== Mus musculus KRAB-containing zinc-finger protein KRAZ1 (Zfp53) ==

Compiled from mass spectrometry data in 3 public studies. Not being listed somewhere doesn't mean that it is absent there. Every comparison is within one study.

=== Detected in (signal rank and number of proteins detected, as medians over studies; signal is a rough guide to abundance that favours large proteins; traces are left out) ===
bone marrow inflammatory monocytes | rank 2600 of 6700 (1 study)

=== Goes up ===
TLR9 ligand added vs none, in wild-type B cells stimulated with anti-IgM and anti-CD40 — splenic CD23+ B cells from mice, purified and stimulated in vitro — 2.7x (n=4)
TLR9 ligand added vs none, in Rock1 knockout B cells stimulated with anti-IgM and anti-CD40 — splenic CD23+ B cells from mice, purified and stimulated in vitro — 2.2x (n=4)
Elp3 knockout vs control, both with 50 nM rapamycin — mouse EPP2 pancreatic cancer cells with doxycycline-induced Cas9 — 1.5x (n=5)